== Methionine-deprived versus control diet in mouse kidneys after ischemia-reperfusion injury ==

Male mice were fed either a control diet or a short-term methionine-deprived diet and then underwent renal ischemia-reperfusion injury, in which kidney blood flow is clamped and restored. Removing dietary methionine lowers kidney S-adenosylmethionine and has been proposed to precondition kidney metabolism and make it more resilient to injury.

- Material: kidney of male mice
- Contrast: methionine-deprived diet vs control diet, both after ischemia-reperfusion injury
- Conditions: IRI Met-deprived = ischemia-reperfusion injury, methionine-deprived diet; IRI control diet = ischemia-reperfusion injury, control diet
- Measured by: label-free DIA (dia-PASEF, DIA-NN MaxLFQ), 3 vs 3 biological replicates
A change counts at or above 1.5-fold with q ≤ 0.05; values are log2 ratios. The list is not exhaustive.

Of 5731 proteins compared, 34 were higher and 75 lower in “IRI Met-deprived” than in “IRI control diet”.

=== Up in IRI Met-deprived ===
- Cyp24a1 1,25-dihydroxyvitamin D(3) 24-hydroxylase, mitochondrial: +1.9
- Kynu Kynureninase: +1.7
- Cyp2d9 Cytochrome P450 2D9: +1.6
- Hmgcs2 Hydroxymethylglutaryl-CoA synthase, mitochondrial: +1.5
- Slc22a8 Organic anion transporter 3: +1.3
- Pcmtd2 Protein-L-isoaspartate O-methyltransferase domain-containing protein 2: +1.0
- Ttc36 Tetratricopeptide repeat protein 36: +1.0
- Gstm7 Glutathione S-transferase Mu 7: +0.9
- Hpd 4-hydroxyphenylpyruvate dioxygenase: +0.9
- Slc13a3 Na(+)/dicarboxylate cotransporter 3: +0.9
- Vdr Vitamin D3 receptor: +0.8
- Slc2a2 Solute carrier family 2, facilitated glucose transporter member 2: +0.8
- Ca5a Carbonic anhydrase 5A, mitochondrial: +0.8
- Ifit1 Antiviral innate immune response effector IFIT1: +0.8
- Cyp2d26 Cytochrome P450 2D26: +0.8
- Spon1 Spondin-1: +0.8
- Ces1 Liver carboxylesterase 1: +0.7
- Cyp4a14 Cytochrome P450 4A14: +0.7
- Ptgis Prostacyclin synthase: +0.7
- Nnt NAD(P) transhydrogenase, mitochondrial: +0.7
- Tmem150a Transmembrane protein 150A: +0.7
- Igfbp2 Insulin-like growth factor-binding protein 2: +0.7
- Alg14 UDP-N-acetylglucosamine transferase subunit ALG14: +0.7
- Apoa4 Apolipoprotein A-IV: +0.7
- Folh1 Glutamate carboxypeptidase 2: +0.7
- Hmgcs1 Hydroxymethylglutaryl-CoA synthase, cytoplasmic: +0.6
- Cyp4a10 Cytochrome P450 4A10: +0.6
- Kl Klotho: +0.6
- Pdzk1ip1 PDZK1-interacting protein 1: +0.6
- Cbr1 Carbonyl reductase [NADPH] 1: +0.6
- Aldh1a1 Aldehyde dehydrogenase 1A1: +0.6
- Cbr3 Carbonyl reductase [NADPH] 3: +0.6
- Pbx1 Pre-B-cell leukemia transcription factor 1: +0.6

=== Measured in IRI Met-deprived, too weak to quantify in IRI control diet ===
- Col4a3 Collagen alpha-3(IV) chain: 3/3 replicates

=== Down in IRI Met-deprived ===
- Mup17 Major urinary protein 17: -3.3
- Mup20 Major urinary protein 20: -2.2
- Mup3 Major urinary protein 3: -2.2
- Chia Acidic mammalian chitinase: -1.7
- S100a9 Protein S100-A9: -1.6
- Mup18/Mup6/Mup11 Major urinary protein 18: -1.6
- Ngp Neutrophilic granule protein: -1.5
- Mt2 Metallothionein-2: -1.5
- Cd177 CD177 antigen: -1.4
- Apoc1 Apolipoprotein C-I: -1.4
- Krt20 Keratin, type I cytoskeletal 20: -1.3
- Fetub Fetuin-B: -1.3
- Serpina1e Alpha-1-antitrypsin 1-5: -1.2
- Serpine1 Plasminogen activator inhibitor 1: -1.1
- Hk2 Hexokinase-2: -1.1
- Ctsg Cathepsin G: -1.1
- Klk1 Kallikrein-1: -1.0
- Lcn2 Neutrophil gelatinase-associated lipocalin: -1.0
- Elane Neutrophil elastase: -1.0
- Rpl29 Large ribosomal subunit protein eL29: -1.0
- Tsc22d1 TSC22 domain family protein 1: -1.0
- Sqstm1 Sequestosome-1: -0.9
- Havcr1 Hepatitis A virus cellular receptor 1 homolog: -0.9
- Vtn Vitronectin: -0.9
- Ccn2 CCN family member 2: -0.9
- Acsm3 Acyl-coenzyme A synthetase ACSM3, mitochondrial: -0.9
- Srxn1 Sulfiredoxin-1: -0.9
- Rps7 Small ribosomal subunit protein eS7: -0.9
- Slc22a7 Solute carrier family 22 member 7: -0.9
- Flnc Filamin-C: -0.9
- Sema3c Semaphorin-3C: -0.9
- Hmox1 Heme oxygenase 1: -0.9
- Ltf Lactotransferrin: -0.9
- Hsd17b11 Estradiol 17-beta-dehydrogenase 11: -0.9
- Atp5mg ATP synthase F(0) complex subunit g, mitochondrial: -0.8
- Adamts1 A disintegrin and metalloproteinase with thrombospondin motifs 1: -0.8
- Timm8b Mitochondrial import inner membrane translocase subunit Tim8 B: -0.8
- Rpl14 Large ribosomal subunit protein eL14: -0.8
- Amy1 Alpha-amylase 1: -0.8
- Ccn1 CCN family member 1: -0.8
- Krt8 Keratin, type II cytoskeletal 8: -0.8
- C8g Complement component C8 gamma chain: -0.8
- Agps Alkyldihydroxyacetonephosphate synthase, peroxisomal: -0.8
- Plg Plasminogen: -0.8
- Ambp Protein AMBP: -0.8
- Qsox2 Sulfhydryl oxidase 2: -0.8
- Sfn 14-3-3 protein sigma: -0.8
- Rps29 Small ribosomal subunit protein uS14: -0.7
- C8b Complement component C8 beta chain: -0.7
- Thbs1 Thrombospondin-1: -0.7
- Nudt19 Acyl-coenzyme A diphosphatase NUDT19: -0.7
- Gprc5a Retinoic acid-induced protein 3: -0.7
- Hspb1 Heat shock protein beta-1: -0.7
- Serpina3n Serine protease inhibitor A3N: -0.7
- Grn Progranulin: -0.7
- Clu Clusterin: -0.7
- Mpo Myeloperoxidase: -0.7
- Ctsl Procathepsin L: -0.7
- Mrps2 Small ribosomal subunit protein uS2m: -0.7
- S100g Protein S100-G: -0.7
- Mcm7 DNA replication licensing factor MCM7: -0.7
- Nat8f5 Probable N-acetyltransferase family 8 member 5: -0.7
- Thbs4 Thrombospondin-4: -0.7
- Napsa Napsin-A: -0.7
- Cyp4a12a Cytochrome P450 4A12A: -0.6
- Mep1a Meprin A subunit alpha: -0.6
- Rpl39 Large ribosomal subunit protein eL39: -0.6
- C8a Complement component C8 alpha chain: -0.6
- Rab5a Ras-related protein Rab-5A: -0.6
- Clec3b Tetranectin: -0.6
- Arf4 ADP-ribosylation factor 4: -0.6
- Ace Angiotensin-converting enzyme: -0.6
- Serpina3m Serine protease inhibitor A3M: -0.6
- Chka Choline kinase alpha: -0.6
- Cpb2 Carboxypeptidase B2: -0.6

Much of the difference reflects milder injury on the deprived diet: Lcn2, Havcr1 (Kim-1) and neutrophil proteins such as S100a9, Ngp, Cd177, cathepsin G and neutrophil elastase are lower, while proximal tubule proteins such as the organic anion transporter Slc22a8, the glucose transporter Slc2a2 and Klotho are higher. Hmgcs2 and Cyp4a14, linked to fatty acid oxidation and ketogenesis, are also higher on the deprived diet.